PA3034 Probable transcriptional regulator, Pseudomonas aeruginosa

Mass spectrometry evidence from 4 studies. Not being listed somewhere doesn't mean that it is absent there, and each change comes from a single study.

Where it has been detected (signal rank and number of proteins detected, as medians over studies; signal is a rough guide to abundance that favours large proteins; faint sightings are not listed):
• intracellular in epithelial cells (Pseudomonas aeruginosa with Homo sapiens) | #1500 of 4200 (1 study)
• cultured cells (Pseudomonas aeruginosa with Pseudomonas phage WCHPA-P1) | #1600 of 3400 (1 study)
• cultured cells | #2500 of 4100 (1 study)

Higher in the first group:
• 10 µM D3 vs DMSO — Pseudomonas aeruginosa PAO1 cells — 1.7x (n=4)